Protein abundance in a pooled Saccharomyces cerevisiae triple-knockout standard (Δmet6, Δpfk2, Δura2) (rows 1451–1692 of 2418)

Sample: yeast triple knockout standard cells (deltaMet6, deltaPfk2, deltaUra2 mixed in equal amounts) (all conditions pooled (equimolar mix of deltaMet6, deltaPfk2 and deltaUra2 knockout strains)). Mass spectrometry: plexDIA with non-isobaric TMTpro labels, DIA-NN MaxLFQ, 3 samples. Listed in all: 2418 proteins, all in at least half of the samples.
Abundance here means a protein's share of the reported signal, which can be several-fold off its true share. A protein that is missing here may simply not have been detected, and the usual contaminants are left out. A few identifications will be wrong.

| rank | symbol | accession | protein name | amount (ppm) | detected in |
| --- | --- | --- | --- | --- | --- |
| 1451 | FSH3 | Q99369 | Family of serine hydrolases 3 | 31 | 3/3 |
| 1452 | SLM1 | P40485 | Phosphatidylinositol 4,5-bisphosphate-binding protein SLM1 | 31 | 3/3 |
| 1453 | SEC66 | P33754 | Translocation protein SEC66 | 31 | 3/3 |
| 1454 | ERG8 | P24521 | Phosphomevalonate kinase | 31 | 3/3 |
| 1455 | FMP16 | Q12497 | Protein FMP16, mitochondrial | 31 | 3/3 |
| 1456 | CSE1 | P33307 | Importin alpha re-exporter | 30 | 3/3 |
| 1457 | UTP10 | P42945 | U3 small nucleolar RNA-associated protein 10 | 30 | 3/3 |
| 1458 | RAM2 | P29703 | Protein farnesyltransferase/geranylgeranyltransferase type-1 subunit alpha | 30 | 3/3 |
| 1459 | KRE33 | P53914 | RNA cytidine acetyltransferase | 30 | 3/3 |
| 1460 | NMD3 | P38861 | 60S ribosomal export protein NMD3 | 30 | 3/3 |
| 1461 | FPR2 | P32472 | Peptidyl-prolyl cis-trans isomerase FPR2 | 30 | 3/3 |
| 1462 | MCM4 | P30665 | DNA replication licensing factor MCM4 | 30 | 3/3 |
| 1463 | UBX5 | Q06682 | UBX domain-containing protein 5 | 30 | 3/3 |
| 1464 | ARP7 | Q12406 | Actin-related protein 7 | 30 | 3/3 |
| 1465 | EFM1 | P38732 | Protein-lysine N-methyltransferase EFM1 | 30 | 3/3 |
| 1466 | CAF16 | P43569 | CCR4-associated factor 16 | 29 | 3/3 |
| 1467 | ERB1 | Q04660 | Ribosome biogenesis protein ERB1 | 29 | 3/3 |
| 1468 | CIR2 | Q08822 | Probable electron transfer flavoprotein-ubiquinone oxidoreductase, mitochondrial | 29 | 3/3 |
| 1469 | MRI1 | Q06489 | Methylthioribose-1-phosphate isomerase | 29 | 3/3 |
| 1470 | UBP3 | Q01477 | Ubiquitin carboxyl-terminal hydrolase 3 | 29 | 3/3 |
| 1471 | PDR12 | Q02785 | ATP-dependent permease PDR12 | 29 | 3/3 |
| 1472 | YDL144C | Q07589 | Uncharacterized protein YDL144C | 29 | 3/3 |
| 1473 | ALD5 | P40047 | Aldehyde dehydrogenase 5, mitochondrial | 29 | 3/3 |
| 1474 | LNP1 | P38878 | Endoplasmic reticulum junction formation protein lunapark | 29 | 3/3 |
| 1475 | TIM21 | P53220 | Mitochondrial import inner membrane translocase subunit TIM21 | 29 | 3/3 |
| 1476 | SDH7 | Q04401 | Succinate dehydrogenase assembly factor 3, mitochondrial | 29 | 3/3 |
| 1477 | NET1 | P47035 | Nucleolar protein NET1 | 29 | 3/3 |
| 1478 | PMU1 | P36069 | Probable phosphoglycerate mutase PMU1 | 28 | 3/3 |
| 1479 | GYP7 | P48365 | GTPase-activating protein GYP7 | 28 | 3/3 |
| 1480 | NOT3 | P06102 | General negative regulator of transcription subunit 3 | 28 | 3/3 |
| 1481 | SEC10 | Q06245 | Exocyst complex component SEC10 | 28 | 3/3 |
| 1482 | ERO1 | Q03103 | Endoplasmic oxidoreductin-1 | 28 | 3/3 |
| 1483 | CAT5 | P41735 | 5-demethoxyubiquinone hydroxylase, mitochondrial | 28 | 3/3 |
| 1484 | NUP116 | Q02630 | Nucleoporin NUP116/NSP116 | 28 | 3/3 |
| 1485 | ATG42 | P38109 | Vacuolar serine-type carboxypeptidase ATG42 | 28 | 3/3 |
| 1486 | YPI1 | P43587 | Type 1 phosphatases regulator YPI1 | 28 | 3/3 |
| 1487 | SHH3 | Q04487 | Mitochondrial inner membrane protein SHH3 | 28 | 3/3 |
| 1488 | EMC4 | P53073 | ER membrane protein complex subunit 4 | 28 | 3/3 |
| 1489 | PEX30 | Q06169 | Peroxisomal membrane protein PEX30 | 28 | 3/3 |
| 1490 | TCD1 | P38756 | tRNA threonylcarbamoyladenosine dehydratase 1 | 28 | 3/3 |
| 1491 | MIC12 | P38341 | MICOS complex subunit MIC12 | 28 | 3/3 |
| 1492 | ARA2 | Q04212 | D-arabinose 1-dehydrogenase | 28 | 3/3 |
| 1493 | POM152 | P39685 | Nucleoporin POM152 | 28 | 3/3 |
| 1494 | NUP60 | P39705 | Nucleoporin NUP60 | 27 | 3/3 |
| 1495 | YLR361C-A | Q3E795 | Uncharacterized protein YLR361C-A | 27 | 3/3 |
| 1496 | FBP26 | P32604 | Fructose-2,6-bisphosphatase | 27 | 3/3 |
| 1497 | BOL3 | P39724 | BolA-like protein 3 | 27 | 3/3 |
| 1498 | TRM1 | P15565 | tRNA (guanine(26)-N(2))-dimethyltransferase, mitochondrial | 27 | 3/3 |
| 1499 | VID30 | P53076 | GID complex subunit 1 | 27 | 3/3 |
| 1500 | CMC2 | Q3E7A4 | COX assembly mitochondrial protein 2 | 27 | 3/3 |
| 1501 | UTP15 | Q04305 | U3 small nucleolar RNA-associated protein 15 | 27 | 3/3 |
| 1502 | VNX1 | P42839 | Low affinity vacuolar monovalent cation/H(+) antiporter | 27 | 3/3 |
| 1503 | UBP14 | P38237 | Ubiquitin carboxyl-terminal hydrolase 14 | 27 | 3/3 |
| 1504 | ADH5 | P38113 | Alcohol dehydrogenase 5 | 27 | 3/3 |
| 1505 | RRP12 | Q12754 | Ribosomal RNA-processing protein 12 | 27 | 3/3 |
| 1506 | VRP1 | P37370 | Verprolin | 27 | 3/3 |
| 1507 | RHO5 | P53879 | GTP-binding protein RHO5 | 27 | 3/3 |
| 1508 | VPS5 | Q92331 | Vacuolar protein sorting-associated protein 5 | 27 | 3/3 |
| 1509 | UBA4 | P38820 | Adenylyltransferase and sulfurtransferase UBA4 | 27 | 3/3 |
| 1510 | PDR17 | P53844 | Phosphatidylinositol transfer protein PDR17 | 26 | 3/3 |
| 1511 | HMG2 | P12684 | 3-hydroxy-3-methylglutaryl-coenzyme A reductase 2 | 26 | 3/3 |
| 1512 | LEO1 | P38439 | RNA polymerase-associated protein LEO1 | 26 | 3/3 |
| 1513 | REH1 | Q06709 | Cytoplasmic 60S subunit biogenesis factor REH1 | 26 | 3/3 |
| 1514 | COY1 | P34237 | Protein CASP | 26 | 3/3 |
| 1515 | CCC1 | P47818 | Protein CCC1 | 26 | 3/3 |
| 1516 | NPL4 | P33755 | Nuclear protein localization protein 4 | 26 | 3/3 |
| 1517 | GCD1 | P09032 | Translation initiation factor eIF2B subunit gamma | 26 | 3/3 |
| 1518 | NAN1 | Q02931 | NET1-associated nuclear protein 1 | 26 | 3/3 |
| 1519 | MAE1 | P36013 | NAD-dependent malic enzyme, mitochondrial | 26 | 3/3 |
| 1520 | CMP2 | P14747 | Serine/threonine-protein phosphatase 2B catalytic subunit A2 | 26 | 3/3 |
| 1521 | SPE2 | P21182 | S-adenosylmethionine decarboxylase proenzyme | 26 | 3/3 |
| 1522 | YAR1 | P46683 | Ankyrin repeat-containing protein YAR1 | 26 | 3/3 |
| 1523 | MBA1 | P38300 | Inner membrane mitoribosome receptor MBA1, mitochondrial | 25 | 3/3 |
| 1524 | PIK1 | P39104 | Phosphatidylinositol 4-kinase PIK1 | 25 | 3/3 |
| 1525 | MIX14 | Q04341 | Mitochondrial intermembrane space cysteine motif-containing protein MIX14 | 25 | 3/3 |
| 1526 | ARD1 | P07347 | N-terminal acetyltransferase A complex catalytic subunit ARD1 | 25 | 3/3 |
| 1527 | GET2 | P40056 | Golgi to ER traffic protein 2 | 25 | 3/3 |
| 1528 | ALG2 | P43636 | Alpha-1,3/1,6-mannosyltransferase ALG2 | 25 | 3/3 |
| 1529 | NUS1 | Q12063 | Dehydrodolichyl diphosphate synthase complex subunit NUS1 | 25 | 3/3 |
| 1530 | CBP6 | P07253 | Cytochrome B pre-mRNA-processing protein 6 | 25 | 3/3 |
| 1531 | PAT1 | P25644 | Deadenylation-dependent mRNA-decapping factor PAT1 | 25 | 3/3 |
| 1532 | CBP3 | P21560 | Protein CBP3, mitochondrial | 25 | 3/3 |
| 1533 | YPL113C | Q02961 | Putative 2-hydroxyacid dehydrogenase YPL113C | 25 | 3/3 |
| 1534 | DBP3 | P20447 | ATP-dependent RNA helicase DBP3 | 25 | 3/3 |
| 1535 | SER2 | P42941 | Phosphoserine phosphatase | 25 | 3/3 |
| 1536 | CEG1 | Q01159 | mRNA-capping enzyme subunit alpha | 25 | 3/3 |
| 1537 | RTS1 | P38903 | Serine/threonine-protein phosphatase 2A 56 kDa regulatory subunit delta isoform | 25 | 3/3 |
| 1538 | ELO2 | P25358 | Fatty acid elongase 2 | 24 | 3/3 |
| 1539 | PSP1 | P50896 | Protein PSP1 | 24 | 3/3 |
| 1540 | NGR1 | P32831 | Negative growth regulatory protein NGR1 | 24 | 3/3 |
| 1541 | PAL1 | Q05518 | Protein PAL1 | 24 | 3/3 |
| 1542 | SKI3 | P17883 | Superkiller protein 3 | 24 | 3/3 |
| 1543 | SCJ1 | P25303 | DnaJ-related protein SCJ1 | 24 | 3/3 |
| 1544 | RPN14 | P53196 | 26S proteasome regulatory subunit RPN14 | 24 | 3/3 |
| 1545 | SSQ1 | Q05931 | Iron-sulfur cluster biogenesis chaperone, mitochondrial | 24 | 3/3 |
| 1546 | BDH2 | P39713 | Probable diacetyl reductase [(R)-acetoin forming] 2 | 24 | 3/3 |
| 1547 | CYM1 | P32898 | Presequence protease, mitochondrial | 24 | 3/3 |
| 1548 | PKH3 | Q03306 | Serine/threonine-protein kinase PKH3 | 24 | 3/3 |
| 1549 | CCR4 | P31384 | CCR4-Not complex 3'-5'-exoribonuclease subunit Ccr4 | 24 | 3/3 |
| 1550 | UTR2 | P32623 | Congo red hypersensitive protein 2 | 24 | 3/3 |
| 1551 | DIS3 | Q08162 | Exosome complex exonuclease DIS3 | 24 | 3/3 |
| 1552 | SLM4 | P38247 | Protein SLM4 | 24 | 3/3 |
| 1553 | PEX3 | P28795 | Peroxisomal biogenesis factor 3 | 24 | 3/3 |
| 1554 | RFA2 | P26754 | Replication factor A protein 2 | 23 | 3/3 |
| 1555 | POP2 | P39008 | Poly(A) ribonuclease POP2 | 23 | 3/3 |
| 1556 | RCK2 | P38623 | Serine/threonine-protein kinase RCK2 | 23 | 3/3 |
| 1557 | MIC26 | P50087 | MICOS subunit MIC26 | 23 | 3/3 |
| 1558 | LOA1 | Q06508 | Lysophosphatidic acid:oleoyl-CoA acyltransferase 1 | 23 | 3/3 |
| 1559 | SLY1 | P22213 | Protein SLY1 | 23 | 3/3 |
| 1560 | YPL067C | Q02754 | Uncharacterized protein YPL067C | 23 | 3/3 |
| 1561 | HAT2 | P39984 | Histone acetyltransferase type B subunit 2 | 23 | 3/3 |
| 1562 | YHR127W | P38833 | Uncharacterized protein YHR127W | 23 | 3/3 |
| 1563 | LSM8 | P47093 | LSM2-LSM8 complex subunit LSM8 | 23 | 3/3 |
| 1564 | PCF11 | P39081 | Protein PCF11 | 23 | 3/3 |
| 1565 | TSR1 | Q07381 | Ribosome biogenesis protein TSR1 | 23 | 3/3 |
| 1566 | CDC73 | Q06697 | Cell division control protein 73 | 23 | 3/3 |
| 1567 | YFH7 | P43591 | ATP-dependent kinase YFH7 | 23 | 3/3 |
| 1568 | YIL055C | P40523 | Uncharacterized protein YIL055C | 23 | 3/3 |
| 1569 | POL5 | P39985 | rDNA transcriptional regulator POL5 | 23 | 3/3 |
| 1570 | URA10 | P30402 | Orotate phosphoribosyltransferase 2 | 23 | 3/3 |
| 1571 | ARI1 | P53111 | NADPH-dependent aldehyde reductase ARI1 | 23 | 3/3 |
| 1572 | MGM1 | P32266 | Dynamin-like GTPase MGM1, mitochondrial | 22 | 3/3 |
| 1573 | INM2 | Q05533 | Inositol monophosphatase 2 | 22 | 3/3 |
| 1574 | CKB1 | P43639 | Casein kinase II subunit beta | 22 | 3/3 |
| 1575 | CAT8 | P39113 | Regulatory protein CAT8 | 22 | 3/3 |
| 1576 | SIM1 | P40472 | Probable secreted beta-glucosidase SIM1 | 22 | 3/3 |
| 1577 | YMC1 | P32331 | Mitochondrial glycine transporter YMC1 | 22 | 3/3 |
| 1578 | OCA1 | P50946 | Putative tyrosine-protein phosphatase OCA1 | 22 | 3/3 |
| 1579 | ARP5 | P53946 | Actin-related protein 5 | 22 | 3/3 |
| 1580 | GRX7 | P38068 | Monothiol glutaredoxin-7 | 22 | 3/3 |
| 1581 | DSD1 | P53095 | D-serine dehydratase | 22 | 3/3 |
| 1582 | VPS35 | P34110 | Vacuolar protein sorting-associated protein 35 | 22 | 3/3 |
| 1583 | CTR1 | P49573 | Copper transport protein CTR1 | 22 | 3/3 |
| 1584 | CBF1 | P17106 | Centromere-binding protein 1 | 22 | 3/3 |
| 1585 | RUP1 | Q12242 | UBA domain-containing protein RUP1 | 22 | 3/3 |
| 1586 | SAS10 | Q12136 | Something about silencing protein 10 | 22 | 3/3 |
| 1587 | SEC16 | P48415 | COPII coat assembly protein SEC16 | 22 | 3/3 |
| 1588 | NUP82 | P40368 | Nucleoporin NUP82 | 22 | 3/3 |
| 1589 | NVJ2 | Q06833 | Nucleus-vacuole junction protein 2 | 22 | 3/3 |
| 1590 | UBA2 | P52488 | Ubiquitin-activating enzyme E1-like | 22 | 3/3 |
| 1591 | SEC65 | P29478 | Signal recognition particle subunit SEC65 | 22 | 3/3 |
| 1592 | TRM7 | P38238 | tRNA (cytidine(32)/guanosine(34)-2'-O)-methyltransferase | 22 | 3/3 |
| 1593 | PAC10 | P48363 | Prefoldin subunit 3 | 21 | 3/3 |
| 1594 | BEM2 | P39960 | GTPase-activating protein BEM2/IPL2 | 21 | 3/3 |
| 1595 | YJR142W | P47173 | Uncharacterized protein YJR142W | 21 | 3/3 |
| 1596 | PST1 | Q12355 | Cell wall mannoprotein PST1 | 21 | 3/3 |
| 1597 | YGL082W | P53155 | Uncharacterized protein YGL082W | 21 | 3/3 |
| 1598 | ANT1 | Q06497 | Peroxisomal adenine nucleotide transporter 1 | 21 | 3/3 |
| 1599 | ATP12 | P22135 | Protein ATP12, mitochondrial | 21 | 3/3 |
| 1600 | TRL1 | P09880 | tRNA ligase | 21 | 3/3 |
| 1601 | EAP1 | P36041 | Protein EAP1 | 21 | 3/3 |
| 1602 | REB1 | P21538 | DNA-binding protein REB1 | 21 | 3/3 |
| 1603 | GUT1 | P32190 | Glycerol kinase | 21 | 3/3 |
| 1604 | ELP2 | P42935 | Elongator complex protein 2 | 21 | 3/3 |
| 1605 | SAP155 | P43612 | SIT4-associating protein SAP155 | 21 | 3/3 |
| 1606 | FAR8 | Q05040 | Factor arrest protein 8 | 21 | 3/3 |
| 1607 | NUP170 | P38181 | Nucleoporin NUP170 | 21 | 3/3 |
| 1608 | GPM2 | Q12008 | Phosphoglycerate mutase 2 | 21 | 3/3 |
| 1609 | LEE1 | Q02799 | Zinc finger protein LEE1 | 21 | 3/3 |
| 1610 | PAM16 | P42949 | Mitochondrial import inner membrane translocase subunit TIM16 | 21 | 3/3 |
| 1611 | YRB30 | P53107 | Ran-specific GTPase-activating protein 30 | 21 | 3/3 |
| 1612 | RPA34 | P47006 | DNA-directed RNA polymerase I subunit RPA34 | 21 | 3/3 |
| 1613 | CKI1 | P20485 | Choline kinase | 21 | 3/3 |
| 1614 | GIS1 | Q03833 | Transcriptional activator/repressor GIS1 | 21 | 3/3 |
| 1615 | YOR131C | Q12486 | Uncharacterized hydrolase YOR131C | 21 | 3/3 |
| 1616 | PSP2 | P50109 | Protein PSP2 | 21 | 3/3 |
| 1617 | LAS17 | Q12446 | Proline-rich protein LAS17 | 20 | 3/3 |
| 1618 | WHI2 | P12611 | Growth regulation protein | 20 | 3/3 |
| 1619 | SRP54 | P20424 | Signal recognition particle subunit SRP54 | 20 | 3/3 |
| 1620 | YDR476C | Q03362 | Uncharacterized protein YDR476C | 20 | 3/3 |
| 1621 | UBX4 | P54730 | UBX domain-containing protein 4 | 20 | 3/3 |
| 1622 | CTR9 | P89105 | RNA polymerase-associated protein CTR9 | 20 | 3/3 |
| 1623 | RRS1 | Q08746 | Regulator of ribosome biosynthesis | 20 | 3/3 |
| 1624 | HEK2 | P38199 | Heterogeneous nuclear rnp K-like protein 2 | 20 | 3/3 |
| 1625 | THI20 | Q08224 | Hydroxymethylpyrimidine/phosphomethylpyrimidine kinase THI20 | 20 | 3/3 |
| 1626 | DET1 | Q99288 | Broad-range acid phosphatase DET1 | 20 | 3/3 |
| 1627 | MET3 | P08536 | Sulfate adenylyltransferase | 20 | 3/3 |
| 1628 | TSR4 | P25040 | 20S rRNA accumulation protein 4 | 20 | 3/3 |
| 1629 | EPS1 | P40557 | ER-retained PMA1-suppressing protein 1 | 20 | 3/3 |
| 1630 | RPF2 | P36160 | Ribosome biogenesis protein RPF2 | 20 | 3/3 |
| 1631 | RFC1 | P38630 | Replication factor C subunit 1 | 19 | 3/3 |
| 1632 | STE4 | P18851 | Guanine nucleotide-binding protein subunit beta | 19 | 3/3 |
| 1633 | GCD2 | P12754 | Translation initiation factor eIF2B subunit delta | 19 | 3/3 |
| 1634 | MSC6 | Q08818 | Meiotic sister-chromatid recombination protein 6, mitochondrial | 19 | 3/3 |
| 1635 | RCL1 | Q08096 | rRNA processing protein RCL1 | 19 | 3/3 |
| 1636 | YOR020W-A | Q3E824 | Uncharacterized protein YOR020W-A | 19 | 3/3 |
| 1637 | PHO81 | P17442 | Phosphate system positive regulatory protein PHO81 | 19 | 3/3 |
| 1638 | NOC3 | Q07896 | Nucleolar complex-associated protein 3 | 19 | 3/3 |
| 1639 | ARP4 | P80428 | Actin-related protein 4 | 19 | 3/3 |
| 1640 | YDR381C-A | Q3E6R5 | Uncharacterized mitochondrial outer membrane protein YDR381C-A | 19 | 3/3 |
| 1641 | DGK1 | Q12382 | CTP-dependent diacylglycerol kinase 1 | 19 | 3/3 |
| 1642 | ECM21 | P38167 | Protein ECM21 | 19 | 3/3 |
| 1643 | GNA1 | P43577 | Glucosamine 6-phosphate N-acetyltransferase | 19 | 3/3 |
| 1644 | BPL1 | P48445 | Biotin--protein ligase | 19 | 3/3 |
| 1645 | YAK1 | P14680 | Dual specificity protein kinase YAK1 | 19 | 3/3 |
| 1646 | YIP5 | P53108 | Protein YIP5 | 19 | 3/3 |
| 1647 | MDE1 | P47095 | Methylthioribulose-1-phosphate dehydratase | 19 | 3/3 |
| 1648 | UME1 | Q03010 | Transcriptional regulatory protein UME1 | 19 | 3/3 |
| 1649 | SRP101 | P32916 | Signal recognition particle receptor subunit alpha homolog | 19 | 3/3 |
| 1650 | HMG1 | P12683 | 3-hydroxy-3-methylglutaryl-coenzyme A reductase 1 | 19 | 3/3 |
| 1651 | HRR25 | P29295 | Casein kinase I homolog HRR25 | 19 | 3/3 |
| 1652 | CSL4 | P53859 | Exosome complex component CSL4 | 19 | 3/3 |
| 1653 | TFG2 | P41896 | Transcription initiation factor IIF subunit beta | 19 | 3/3 |
| 1654 | MRPL33 | P20084 | Large ribosomal subunit protein uL30m | 19 | 3/3 |
| 1655 | BET4 | Q00618 | Geranylgeranyl transferase type-2 subunit alpha | 19 | 3/3 |
| 1656 | HEM14 | P40012 | Protoporphyrinogen oxidase | 19 | 3/3 |
| 1657 | EMP70 | P32802 | Transmembrane 9 superfamily member 1 | 19 | 3/3 |
| 1658 | APN1 | P22936 | Apurinic-apyrimidinic endonuclease 1 | 19 | 3/3 |
| 1659 | FPK1 | P53739 | Flippase kinase 1 | 19 | 3/3 |
| 1660 | TRM82 | Q03774 | tRNA (guanine-N(7)-)-methyltransferase non-catalytic subunit TRM82 | 19 | 3/3 |
| 1661 | TAE1 | P38340 | Alpha N-terminal protein methyltransferase 1 | 19 | 3/3 |
| 1662 | IPI3 | P53877 | Pre-rRNA-processing protein IPI3 | 19 | 3/3 |
| 1663 | FAT1 | P38225 | Very long-chain fatty acid transport protein | 19 | 3/3 |
| 1664 | GPA1 | P08539 | Guanine nucleotide-binding protein alpha-1 subunit | 19 | 3/3 |
| 1665 | UBP12 | P39538 | Ubiquitin carboxyl-terminal hydrolase 12 | 18 | 3/3 |
| 1666 | NRD1 | P53617 | Protein NRD1 | 18 | 3/3 |
| 1667 | TAF12 | Q03761 | SAGA complex/transcription factor TFIID complex subunit TAF12 | 18 | 3/3 |
| 1668 | EMP46 | Q12396 | Protein EMP46 | 18 | 3/3 |
| 1669 | NUP159 | P40477 | Nucleoporin NUP159 | 18 | 3/3 |
| 1670 | CEM1 | P39525 | 3-oxoacyl-[acyl-carrier-protein] synthase homolog | 18 | 3/3 |
| 1671 | SPB1 | P25582 | 27S pre-rRNA (guanosine(2922)-2'-O)-methyltransferase | 18 | 3/3 |
| 1672 | DPP1 | Q05521 | Diacylglycerol pyrophosphate phosphatase 1 | 18 | 2/3 |
| 1673 | PIN4 | P34217 | RNA-binding protein PIN4 | 18 | 3/3 |
| 1674 | KTR1 | P27810 | Alpha-1,2 mannosyltransferase KTR1 | 18 | 3/3 |
| 1675 | DLD3 | P39976 | D-2-hydroxyglutarate--pyruvate transhydrogenase DLD3 | 18 | 3/3 |
| 1676 | RAM1 | P22007 | Protein farnesyltransferase subunit beta | 18 | 3/3 |
| 1677 | ARP9 | Q05123 | Actin-like protein ARP9 | 18 | 3/3 |
| 1678 | INP53 | Q12271 | Polyphosphatidylinositol phosphatase INP53 | 18 | 3/3 |
| 1679 | MRP1 | P10662 | Small ribosomal subunit protein mS43 | 18 | 3/3 |
| 1680 | YDR061W | Q12298 | Uncharacterized ABC transporter ATP-binding protein YDR061W | 18 | 3/3 |
| 1681 | RRP17 | Q04031 | Ribosomal RNA-processing protein 17 | 18 | 3/3 |
| 1682 | ACB1 | P31787 | Acyl-CoA-binding protein | 18 | 3/3 |
| 1683 | YGR250C | P53316 | Uncharacterized RNA-binding protein YGR250C | 18 | 3/3 |
| 1684 | NMT1 | P14743 | Glycylpeptide N-tetradecanoyltransferase | 18 | 3/3 |
| 1685 | ECM31 | P38122 | 3-methyl-2-oxobutanoate hydroxymethyltransferase | 18 | 3/3 |
| 1686 | GLG2 | P47011 | Glycogenin-2 | 18 | 3/3 |
| 1687 | IST1 | P53843 | Vacuolar protein sorting-associated protein IST1 | 18 | 3/3 |
| 1688 | MAK5 | P38112 | ATP-dependent RNA helicase MAK5 | 17 | 3/3 |
| 1689 | IAH1 | P41734 | Isoamyl acetate-hydrolyzing esterase | 17 | 3/3 |
| 1690 | ALG11 | P53954 | GDP-Man:Man(3)GlcNAc(2)-PP-Dol alpha-1,2-mannosyltransferase | 17 | 3/3 |
| 1691 | BRX1 | Q08235 | Ribosome biogenesis protein BRX1 | 17 | 3/3 |
| 1692 | PMC1 | P38929 | Calcium-transporting ATPase 2 | 17 | 3/3 |